Dek, isoform B (Dek), Drosophila melanogaster [Q8T0D3]

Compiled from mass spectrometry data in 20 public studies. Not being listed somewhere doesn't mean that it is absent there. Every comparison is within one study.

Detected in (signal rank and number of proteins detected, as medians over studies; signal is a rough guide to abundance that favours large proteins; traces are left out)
* S2R+ cells [no. 390 of 4200 (1 study)]
* embryo [no. 370 of 1600 (1 study)]
* S2 cells (Drosophila melanogaster with Cricket paralysis virus) [no. 470 of 1400 (1 study)]
* S2 cells [no. 510 of 1400 (1 study)]
* head [no. 1100 of 5300 (3 studies, 830 to 1200)]
* prepupa [no. 1400 of 6900 (1 study)]
* larva [no. 1500 of 5100 (2 studies, 1100 to 2000)]
* midgut [no. 1100 of 2400 (1 study)]
* whole body [no. 1300 of 3100 (3 studies, 1200 to 1900)]
* testis [no. 1800 of 5700 (1 study)]
* male accessory gland [no. 1000 of 1600 (1 study)]

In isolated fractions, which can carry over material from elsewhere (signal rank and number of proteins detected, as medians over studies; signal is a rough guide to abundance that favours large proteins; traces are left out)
* L2-4 cells, final pellet [no. 150 of 3300 (1 study)]
* S2 cells, lipid droplets [no. 640 of 4100 (1 study)]
* embryo, nucleus [no. 700 of 3600 (1 study)]
* L2-4 cells, cytoplasm [no. 760 of 3300 (1 study)]
* brain, mitochondria [no. 600 of 2000 (1 study)]
* L2-4 cells, chromatin [no. 860 of 3400 (1 study)]
* L2-4 cells, soluble nuclear extract [no. 1000 of 3800 (1 study)]
* L2-4 cells, membranes [no. 1100 of 3900 (1 study)]

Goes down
* dissected guts of adult female Drosophila melanogaster; P. entomophila infection (16 h) vs uninfected: 1.6-fold (n=5)

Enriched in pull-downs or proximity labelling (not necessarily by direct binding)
* immunoprecipitates from synaptosome preparations of adult Drosophila melanogaster heads; anti-BRP immunoprecipitation vs IgG control: 6.5-fold (n=4)
* anti-FLAG pull-downs from Drosophila melanogaster S2 cells; Flag-Blanks pull-down vs untagged parental cells: quantified only in Flag-Blanks (n=3)